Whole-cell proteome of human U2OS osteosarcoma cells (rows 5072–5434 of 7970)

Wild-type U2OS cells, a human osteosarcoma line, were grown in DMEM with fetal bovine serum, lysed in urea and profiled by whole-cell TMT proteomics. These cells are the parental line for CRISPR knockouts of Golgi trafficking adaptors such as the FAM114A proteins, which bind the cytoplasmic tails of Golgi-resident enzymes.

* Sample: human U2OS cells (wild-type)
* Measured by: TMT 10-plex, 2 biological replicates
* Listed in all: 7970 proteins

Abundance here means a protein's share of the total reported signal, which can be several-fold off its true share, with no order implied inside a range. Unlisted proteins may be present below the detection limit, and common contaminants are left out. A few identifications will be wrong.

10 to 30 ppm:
gene,protein id,description
ABCB11,O95342,Bile salt export pump
ABI2,Q9NYB9,Abl interactor 2
ACOT13,Q9NPJ3,Acyl-coenzyme A thioesterase 13
ACY1,Q03154,Aminoacylase-1
ACYP1,P07311,Acylphosphatase-1
AGPAT5,Q9NUQ2,1-acyl-sn-glycerol-3-phosphate acyltransferase epsilon
AIDA,Q96BJ3,"Axin interactor, dorsalization-associated protein"
ALAD,P13716,Delta-aminolevulinic acid dehydratase
ALG1,Q9BT22,Chitobiosyldiphosphodolichol beta-mannosyltransferase
AMOTL2,Q9Y2J4,Angiomotin-like protein 2
ANK3,Q12955,Ankyrin-3
ANKMY2,Q8IV38,Ankyrin repeat and MYND domain-containing protein 2
AP1G2,O75843,AP-1 complex subunit gamma-like 2
AP1S1,P61966,AP-1 complex subunit sigma-1A
APBB2,Q92870,Amyloid beta precursor protein binding family B member 2
APPL2,Q8NEU8,DCC-interacting protein 13-beta
ARHGAP11A,Q6P4F7,Rho GTPase-activating protein 11A
ARID3B,Q8IVW6,AT-rich interactive domain-containing protein 3B
ATAD2B,Q9ULI0,ATPase family AAA domain-containing protein 2B
ATF6,P18850,Cyclic AMP-dependent transcription factor ATF-6 alpha
ATF7,P17544,Cyclic AMP-dependent transcription factor ATF-7
ATG12,O94817,Ubiquitin-like protein ATG12
ATG13,O75143,Autophagy-related protein 13
ATP5IF1,Q9UII2,"ATPase inhibitor, mitochondrial"
ATP6V1F,Q16864,V-type proton ATPase subunit F
ATRIP,Q8WXE1,ATR-interacting protein
B3GAT3,O94766,Galactosylgalactosylxylosylprotein 3-beta-glucuronosyltransferase 3
B4GALT1,P15291,"Beta-1,4-galactosyltransferase 1"
BACC1,Q8IXM2,BPTF-associated chromatin complex component 1
BCL10,O95999,B-cell lymphoma/leukemia 10
BEND3,Q5T5X7,BEN domain-containing protein 3
BHLHE41,Q9C0J9,Class E basic helix-loop-helix protein 41
BRPF1,P55201,Peregrin
BRWD3,Q6RI45,Bromodomain and WD repeat-containing protein 3
C1D,Q13901,Nuclear nucleic acid-binding protein C1D
CA13,Q8N1Q1,Carbonic anhydrase 13
CAMSAP1,Q5T5Y3,Calmodulin-regulated spectrin-associated protein 1
CCDC137,Q6PK04,Coiled-coil domain-containing protein 137
CCDC152,Q4G0S7,Coiled-coil domain-containing protein 152
CCDC59,Q9P031,Thyroid transcription factor 1-associated protein 26
CCDC91,Q7Z6B0,Coiled-coil domain-containing protein 91
CCND2,P30279,G1/S-specific cyclin-D2
CCNL1,Q9UK58,Cyclin-L1
CCNYL1,Q8N7R7,Cyclin-Y-like protein 1
CD151,P48509,CD151 antigen
CD200,P41217,OX-2 membrane glycoprotein
CD47,Q08722,Leukocyte surface antigen CD47
CDCA3,Q99618,Cell division cycle-associated protein 3
CDK16,Q00536,Cyclin-dependent kinase 16
CDR2,Q01850,Cerebellar degeneration-related protein 2
CENPS,Q8N2Z9,Centromere protein S
CEP63,Q96MT8,Centrosomal protein of 63 kDa
CGNL1,Q0VF96,Cingulin-like protein 1
CHCHD4,Q8N4Q1,Mitochondrial intermembrane space import and assembly protein 40
CHCHD5,Q9BSY4,Coiled-coil-helix-coiled-coil-helix domain-containing protein 5
CHD2,O14647,Chromodomain-helicase-DNA-binding protein 2
CHST14,Q8NCH0,Carbohydrate sulfotransferase 14
CHUK,O15111,Inhibitor of nuclear factor kappa-B kinase subunit alpha
CIAO2A,Q9H5X1,Cytosolic iron-sulfur assembly component 2A
CIZ1,Q9ULV3,Cip1-interacting zinc finger protein
CLCN7,P51798,H(+)/Cl(-) exchange transporter 7
CLP1,Q92989,Polyribonucleotide 5'-hydroxyl-kinase Clp1
CNOT11,Q9UKZ1,CCR4-NOT transcription complex subunit 11
COA1,Q9GZY4,Cytochrome c oxidase assembly factor 1 homolog
COG5,Q9UP83,Conserved oligomeric Golgi complex subunit 5
COMTD1,Q86VU5,Catechol O-methyltransferase domain-containing protein 1
CORO2A,Q92828,Coronin-2A
COX11,Q9Y6N1,"Cytochrome c oxidase assembly protein COX11, mitochondrial"
COX19,Q49B96,Cytochrome c oxidase assembly protein COX19
CPNE2,Q96FN4,Copine-2
CPPED1,Q9BRF8,Serine/threonine-protein phosphatase CPPED1
CREB5,Q02930,Cyclic AMP-responsive element-binding protein 5
CRELD1,Q96HD1,Protein disulfide isomerase CRELD1
CUEDC1,Q9NWM3,CUE domain-containing protein 1
CUTC,Q9NTM9,Copper homeostasis protein cutC homolog
CWC25,Q9NXE8,Pre-mRNA-splicing factor CWC25 homolog
CXorf38,Q8TB03,Uncharacterized protein CXorf38
CYB5B,O43169,Cytochrome b5 type B
CYB5R4,Q7L1T6,Cytochrome b5 reductase 4
CYTH3,O43739,Cytohesin-3
DCUN1D4,Q92564,DCN1-like protein 4
DENND4C,Q5VZ89,DENN domain-containing protein 4C
DHX35,Q9H5Z1,Probable ATP-dependent RNA helicase DHX35
DIS3L,Q8TF46,DIS3-like exonuclease 1
DMAC2L,Q99766,"ATP synthase subunit s, mitochondrial"
DMXL2,Q8TDJ6,DmX-like protein 2
DNAJC15,Q9Y5T4,DnaJ homolog subfamily C member 15
DNAJC5,Q9H3Z4,DnaJ homolog subfamily C member 5
DOCK4,Q8N1I0,Dedicator of cytokinesis protein 4
DUS1L,Q6P1R4,tRNA-dihydrouridine(16/17) synthase [NAD(P)(+)]-like
DYSF,O75923,Dysferlin
ECHDC3,Q96DC8,"Enoyl-CoA hydratase domain-containing protein 3, mitochondrial"
EFEMP1,Q12805,EGF-containing fibulin-like extracellular matrix protein 1
EIF2AK1,Q9BQI3,Eukaryotic translation initiation factor 2-alpha kinase 1
EIF2AK3,Q9NZJ5,Eukaryotic translation initiation factor 2-alpha kinase 3
EPB41L1,Q9H4G0,Band 4.1-like protein 1
EPC1,Q9H2F5,Enhancer of polycomb homolog 1
ERBB2,P04626,Receptor tyrosine-protein kinase erbB-2
FAM171A1,Q5VUB5,Protein FAM171A1
FAM219A,Q8IW50,Protein FAM219A
FBXO2,Q9UK22,F-box only protein 2
FBXO28,Q9NVF7,F-box only protein 28
FDX1,P10109,"Adrenodoxin, mitochondrial"
FHIP1B,Q8N612,FHF complex subunit HOOK-interacting protein 1B
FLCN,Q8NFG4,Folliculin
FLVCR1,Q9Y5Y0,Choline/ethanolamine transporter FLVCR1
FOXJ2,Q9P0K8,Forkhead box protein J2
FRMD8,Q9BZ67,FERM domain-containing protein 8
GAN,Q9H2C0,Gigaxonin
GAS2L1,Q99501,GAS2-like protein 1
GGT7,Q9UJ14,Glutathione hydrolase 7
GHDC,Q8N2G8,GH3 domain-containing protein
GMEB2,Q9UKD1,Glucocorticoid modulatory element-binding protein 2
GORASP1,Q9BQQ3,Golgi reassembly-stacking protein 1
GOSR2,O14653,Golgi SNAP receptor complex member 2
GPALPP1,Q8IXQ4,GPALPP motifs-containing protein 1
GRB10,Q13322,Growth factor receptor-bound protein 10
GSKIP,Q9P0R6,GSK3B-interacting protein
GTPBP1,O00178,GTP-binding protein 1
GTPBP8,Q8N3Z3,GTP-binding protein 8
GTSF1,Q8WW33,Gametocyte-specific factor 1
H1-0,P07305,Histone H1.0
HASPIN,Q8TF76,Serine/threonine-protein kinase haspin
HAUS2,Q9NVX0,HAUS augmin-like complex subunit 2
HAUS5,O94927,HAUS augmin-like complex subunit 5
HDAC3,O15379,Histone deacetylase 3
HDHD2,Q9H0R4,Haloacid dehalogenase-like hydrolase domain-containing protein 2
HEMK2,Q9Y5N5,Methyltransferase HEMK2
HIGD2A,Q9BW72,"HIG1 domain family member 2A, mitochondrial"
HIRIP3,Q9BW71,HIRA-interacting protein 3
HOMER1,Q86YM7,Homer protein homolog 1
HRAS,P01112,GTPase HRas
HTD2,P86397,"Hydroxyacyl-thioester dehydratase type 2, mitochondrial"
IFT22,Q9H7X7,Intraflagellar transport protein 22 homolog
IL17RA,Q96F46,Interleukin-17 receptor A
ING3,Q9NXR8,Inhibitor of growth protein 3
INO80B,Q9C086,INO80 complex subunit B
INTS15,Q96N11,Integrator complex subunit 15
INTS5,Q6P9B9,Integrator complex subunit 5
IP6K1,Q92551,Inositol hexakisphosphate kinase 1
IQCB1,Q15051,IQ calmodulin-binding motif-containing protein 1
KBTBD4,Q9NVX7,Kelch repeat and BTB domain-containing protein 4
KDM5B,Q9UGL1,Lysine-specific demethylase 5B
KDM6A,O15550,Lysine-specific demethylase 6A
KIAA0930,Q6ICG6,Uncharacterized protein KIAA0930
LIN9,Q5TKA1,Protein lin-9 homolog
LMTK2,Q8IWU2,Serine/threonine-protein kinase LMTK2
LRRC14,Q15048,Leucine-rich repeat-containing protein 14
LRRC4B,Q9NT99,Leucine-rich repeat-containing protein 4B
LRRC8E,Q6NSJ5,Volume-regulated anion channel subunit LRRC8E
LYRM7,Q5U5X0,Complex III assembly factor LYRM7
LZTR1,Q8N653,Leucine-zipper-like transcriptional regulator 1
MACO1,Q8N5G2,Macoilin
MAP1LC3B2/MAP1LC3B/MAP1LC3A,A6NCE7,Microtubule-associated protein 1 light chain 3 beta 2
MEF2D,Q14814,Myocyte-specific enhancer factor 2D
MELK,Q14680,Maternal embryonic leucine zipper kinase
MGAT1,P26572,"Alpha-1,3-mannosyl-glycoprotein 2-beta-N-acetylglucosaminyltransferase"
MIER2,Q8N344,Mesoderm induction early response protein 2
MLLT6,P55198,Protein AF-17
MLST8,Q9BVC4,Target of rapamycin complex subunit LST8
MMGT1,Q8N4V1,ER membrane protein complex subunit 5
MOSPD2,Q8NHP6,Motile sperm domain-containing protein 2
MOXD1,Q6UVY6,DBH-like monooxygenase protein 1
MPV17,P39210,Mitochondrial inner membrane protein Mpv17
MPZL1,O95297,Myelin protein zero-like protein 1
MRM2,Q9UI43,"rRNA methyltransferase 2, mitochondrial"
MRPL30,Q8TCC3,Large ribosomal subunit protein uL30m
MRPL32,Q9BYC8,Large ribosomal subunit protein bL32m
MRPL51,Q4U2R6,Large ribosomal subunit protein mL51
MRPS18A,Q9NVS2,Large ribosomal subunit protein mL66
MSANTD4,Q8NCY6,Myb/SANT-like DNA-binding domain-containing protein 4
MSL3,Q8N5Y2,MSL complex subunit 3
MT-ND1,P03886,NADH-ubiquinone oxidoreductase chain 1
MTA1,Q13330,Metastasis-associated protein MTA1
MTCL2,O94964,Microtubule cross-linking factor 2
MTFR1L,Q9H019,Mitochondrial fission regulator 1-like
MTRES1,Q9P0P8,Mitochondrial transcription rescue factor 1
MXRA7,P84157,Matrix-remodeling-associated protein 7
MYORG,Q6NSJ0,Myogenesis-regulating glycosidase
NBEAL1,Q6ZS30,Neurobeachin-like protein 1
NDOR1,Q9UHB4,NADPH-dependent diflavin oxidoreductase 1
NEIL2,Q969S2,Endonuclease 8-like 2
NEO1,Q92859,Neogenin
NFE2L1,Q14494,Endoplasmic reticulum membrane sensor NFE2L1
NFIA,Q12857,Nuclear factor 1 A-type
NHERF2,Q15599,Na(+)/H(+) exchange regulatory cofactor NHE-RF2
NIN,Q8N4C6,Ninein
NOPCHAP1,Q8N5I9,NOP protein chaperone 1
NPAT,Q14207,Protein NPAT
NRBF2,Q96F24,Nuclear receptor-binding factor 2
NRF1,Q16656,Nuclear respiratory factor 1
NUDT15,Q9NV35,Nucleotide triphosphate diphosphatase NUDT15
NUDT4B/NUDT4,A0A024RBG1,Diphosphoinositol polyphosphate phosphohydrolase NUDT4B
NUFIP1,Q9UHK0,FMR1-interacting protein NUFIP1
NXT1,Q9UKK6,NTF2-related export protein 1
OCRL,Q01968,Inositol polyphosphate 5-phosphatase OCRL
OVCA2,Q8WZ82,Esterase OVCA2
PACS1,Q6VY07,Phosphofurin acidic cluster sorting protein 1
PALM,O75781,Paralemmin-1
PARVB,Q9HBI1,Beta-parvin
PCDHB2,Q9Y5E7,Protocadherin beta-2
PDE2A,O00408,"cGMP-dependent 3',5'-cyclic phosphodiesterase"
PDSS2,Q86YH6,All trans-polyprenyl-diphosphate synthase PDSS2
PEX1,O43933,Peroxisomal ATPase PEX1
PHC3,Q8NDX5,Polyhomeotic-like protein 3
PHF8,Q9UPP1,Histone lysine demethylase PHF8
PHYH,O14832,"Phytanoyl-CoA dioxygenase, peroxisomal"
PIR,O00625,Pirin
PKN1,Q16512,Serine/threonine-protein kinase N1
PLD2,O14939,Phospholipase D2
PMM1,Q92871,Phosphomannomutase 1
PNISR,Q8TF01,Arginine/serine-rich protein PNISR
PNPLA2,Q96AD5,Patatin-like phospholipase domain-containing protein 2
PNPLA8,Q9NP80,Calcium-independent phospholipase A2-gamma
PPIP5K2,O43314,Inositol hexakisphosphate and diphosphoinositol-pentakisphosphate kinase 2
PPP1R11,O60927,E3 ubiquitin-protein ligase PPP1R11
PPP1R14C,Q8TAE6,Protein phosphatase 1 regulatory subunit 14C
PPP1R2/PPP1R2B,P41236,Protein phosphatase inhibitor 2
PPP2R3A,Q06190,Serine/threonine-protein phosphatase 2A regulatory subunit B'' subunit alpha
PPP6R2,O75170,Serine/threonine-protein phosphatase 6 regulatory subunit 2
PPT2,Q9UMR5,Lysosomal thioesterase PPT2
PRKCE,Q02156,Protein kinase C epsilon type
PRKD2,Q9BZL6,Serine/threonine-protein kinase D2
PROSER2,Q86WR7,Proline and serine-rich protein 2
PSEN1,P49768,Presenilin-1
PSMB10,P40306,Proteasome subunit beta type-10
PSMB9,P28065,Proteasome subunit beta type-9
PTAR1,Q7Z6K3,Protein prenyltransferase alpha subunit repeat-containing protein 1
PTER,Q96BW5,N-acetyltaurine hydrolase
PTPN14,Q15678,Tyrosine-protein phosphatase non-receptor type 14
PURA,Q00577,Transcriptional activator protein Pur-alpha
RAB33B,Q9H082,Ras-related protein Rab-33B
RAB8B,Q92930,Ras-related protein Rab-8B
RABGGTB,P53611,Geranylgeranyl transferase type-2 subunit beta
RAD1,O60671,Cell cycle checkpoint protein RAD1
RAF1,P04049,RAF proto-oncogene serine/threonine-protein kinase
RAPGEF2,Q9Y4G8,Rap guanine nucleotide exchange factor 2
RASA2,Q15283,Ras GTPase-activating protein 2
RAVER2,Q9HCJ3,Ribonucleoprotein PTB-binding 2
RBM24/RBM38,Q9BX46,RNA-binding protein 24
RBSN,Q9H1K0,Rabenosyn-5
RC3H1,Q5TC82,Roquin-1
RELL1,Q8IUW5,RELT-like protein 1
RETREG3,Q86VR2,Reticulophagy regulator 3
RFX7,Q2KHR2,DNA-binding protein RFX7
RLIM,Q9NVW2,E3 ubiquitin-protein ligase RLIM
RMDN2,Q96LZ7,Regulator of microtubule dynamics protein 2
RND3,P61587,Rho-related GTP-binding protein RhoE
RPAP2,Q8IXW5,Putative RNA polymerase II subunit B1 CTD phosphatase RPAP2
RPL22L1,Q6P5R6,Ribosomal protein eL22-like
RREB1,Q92766,Ras-responsive element-binding protein 1
RWDD1,Q9H446,RWD domain-containing protein 1
SAMD1,Q6SPF0,Sterile alpha motif domain-containing protein 1
SCARF2,Q96GP6,Scavenger receptor class F member 2
SCHIP1/IQCJ-SCHIP1,P0DPB3,Schwannomin-interacting protein 1
SCO2,O43819,"Protein SCO2 homolog, mitochondrial"
SCRN2,Q96FV2,Secernin-2
SEC11C,Q9BY50,Signal peptidase complex catalytic subunit SEC11C
SEC14L1,Q92503,SEC14-like protein 1
SELENOO,Q9BVL4,"Protein adenylyltransferase SelO, mitochondrial"
SENP6,Q9GZR1,Sentrin-specific protease 6
SETX,Q7Z333,Probable helicase senataxin
SFMBT1,Q9UHJ3,Scm-like with four MBT domains protein 1
SGMS1,Q86VZ5,Phosphatidylcholine:ceramide cholinephosphotransferase 1
SGPP1,Q9BX95,Sphingosine-1-phosphate phosphatase 1
SH3BGRL2,Q9UJC5,SH3 domain-binding glutamic acid-rich-like protein 2
SH3D19,Q5HYK7,SH3 domain-containing protein 19
SHPK,Q9UHJ6,Sedoheptulokinase
SHROOM2,Q13796,Protein Shroom2
SIN3B,O75182,Paired amphipathic helix protein Sin3b
SINHCAF,Q9NP50,SIN3-HDAC complex-associated factor
SIRT2,Q8IXJ6,NAD-dependent protein deacetylase sirtuin-2
SLBP,Q14493,Histone RNA hairpin-binding protein
SLC1A3,P43003,Excitatory amino acid transporter 1
SLC25A16,P16260,Solute carrier family 25 member 16
SLC2A3/SLC2A14,P11169,"Solute carrier family 2, facilitated glucose transporter member 3"
SLC4A2,P04920,Anion exchange protein 2
SLC5A6,Q9Y289,Sodium-dependent multivitamin transporter
SLC7A6,Q92536,Y+L amino acid transporter 2
SMAP1,Q8IYB5,Stromal membrane-associated protein 1
SMAP2,Q8WU79,Stromal membrane-associated protein 2
SMARCAL1,Q9NZC9,SWI/SNF-related matrix-associated actin-dependent regulator of chromatin subfamily A-like protein 1
SMG6,Q86US8,Telomerase-binding protein EST1A
SMG7,Q92540,Nonsense-mediated mRNA decay factor SMG7
SMIM20,Q8N5G0,Small integral membrane protein 20
SMPDL3B,Q92485,Acid sphingomyelinase-like phosphodiesterase 3b
SMYD2,Q9NRG4,N-lysine methyltransferase SMYD2
SNRNP48,Q6IEG0,U11/U12 small nuclear ribonucleoprotein 48 kDa protein
SOX9,P48436,Transcription factor SOX-9
SP140L,Q9H930,Nuclear body protein SP140-like protein
SS18,Q15532,Protein SSXT
SSC4D,Q8WTU2,Scavenger receptor cysteine-rich domain-containing group B protein
STARD10,Q9Y365,START domain-containing protein 10
STK38L,Q9Y2H1,Serine/threonine-protein kinase 38-like
STX17,P56962,Syntaxin-17
STXBP1,P61764,Syntaxin-binding protein 1
STXBP5,Q5T5C0,Syntaxin-binding protein 5
SUMO2/SUMO4/SUMO3,P61956,Small ubiquitin-related modifier 2
SYNJ2,O15056,Synaptojanin-2
TATDN3,Q17R31,Deoxyribonuclease TATDN3
TBC1D24,Q9ULP9,TBC1 domain family member 24
TBC1D2B,Q9UPU7,TBC1 domain family member 2B
TBCK,Q8TEA7,TBC domain-containing protein kinase-like protein
TBP/TBPL2,P20226,TATA-box-binding protein
TCEAL4,Q96EI5,Transcription elongation factor A protein-like 4
TDRD3,Q9H7E2,Tudor domain-containing protein 3
TEAD1,P28347,Transcriptional enhancer factor TEF-1
TIMP1,P01033,Metalloproteinase inhibitor 1
TK2,O00142,"Thymidine kinase 2, mitochondrial"
TMEM120B,A0PK00,Transmembrane protein 120B
TMEM237,Q96Q45,Transmembrane protein 237
TMEM245,Q9H330,Transmembrane protein 245
TMX4,Q9H1E5,Thioredoxin-related transmembrane protein 4
TNIP1,Q15025,TNFAIP3-interacting protein 1
TNRC6A,Q8NDV7,Trinucleotide repeat-containing gene 6A protein
TOR3A,Q9H497,Torsin-3A
TPRG1L,Q5T0D9,Tumor protein p63-regulated gene 1-like protein
TPST1,O60507,Protein-tyrosine sulfotransferase 1
TRADD,Q15628,Tumor necrosis factor receptor type 1-associated DEATH domain protein
TRAIP,Q9BWF2,E3 ubiquitin-protein ligase TRAIP
TRAM1,Q15629,Translocating chain-associated membrane protein 1
TRAPPC12,Q8WVT3,Trafficking protein particle complex subunit 12
TRAPPC5,Q8IUR0,Trafficking protein particle complex subunit 5
TRIM59,Q8IWR1,Tripartite motif-containing protein 59
TSC22D1,Q15714,TSC22 domain family protein 1
TSEN34,Q9BSV6,tRNA-splicing endonuclease subunit Sen34
TSPAN9,O75954,Tetraspanin-9
TTC19,Q6DKK2,"Tetratricopeptide repeat protein 19, mitochondrial"
TTC9C,Q8N5M4,Tetratricopeptide repeat protein 9C
TTI2,Q6NXR4,TELO2-interacting protein 2
UBAC1,Q9BSL1,Ubiquitin-associated domain-containing protein 1
UBASH3B,Q8TF42,Ubiquitin-associated and SH3 domain-containing protein B
UBE2D1/UBE2D4,P51668,Ubiquitin-conjugating enzyme E2 D1
UBE2J1,Q9Y385,Ubiquitin-conjugating enzyme E2 J1
UBL7,Q96S82,Ubiquitin-like protein 7
UBTD2,Q8WUN7,Ubiquitin domain-containing protein 2
UBXN2B,Q14CS0,UBX domain-containing protein 2B
UPF3B,Q9BZI7,Regulator of nonsense transcripts 3B
UQCR10,Q9UDW1,Cytochrome b-c1 complex subunit 9
USP25,Q9UHP3,Ubiquitin carboxyl-terminal hydrolase 25
VPS37C,A5D8V6,Vacuolar protein sorting-associated protein 37C
VPS50,Q96JG6,Syndetin
VPS72,Q15906,Vacuolar protein sorting-associated protein 72 homolog
VRK3,Q8IV63,Serine/threonine-protein kinase VRK3
WDCP,Q9H6R7,WD repeat and coiled-coil-containing protein
WDR59,Q6PJI9,GATOR2 complex protein WDR59
WDR73,Q6P4I2,Integrator complex assembly factor WDR73
YIPF4,Q9BSR8,Protein YIPF4
ZBTB2,Q8N680,Zinc finger and BTB domain-containing protein 2
ZCCHC7,Q8N3Z6,Zinc finger CCHC domain-containing protein 7
ZFP36L1,Q07352,mRNA decay activator protein ZFP36L1
ZHX2,Q9Y6X8,Zinc fingers and homeoboxes protein 2
ZHX3,Q9H4I2,Zinc fingers and homeoboxes protein 3
ZKSCAN8,Q15776,Zinc finger protein with KRAB and SCAN domains 8
ZMIZ1,Q9ULJ6,Zinc finger MIZ domain-containing protein 1
ZMIZ2,Q8NF64,Zinc finger MIZ domain-containing protein 2
ZMYND11,Q15326,Zinc finger MYND domain-containing protein 11
ZNF131,P52739,Zinc finger protein 131
ZNF280D,Q6N043,Zinc finger protein 280D
ZNF593,O00488,Zinc finger protein 593
ZNF706,Q9Y5V0,Zinc finger protein 706
ZSWIM8,A7E2V4,Zinc finger SWIM domain-containing protein 8
ZZZ3,Q8IYH5,ZZ-type zinc finger-containing protein 3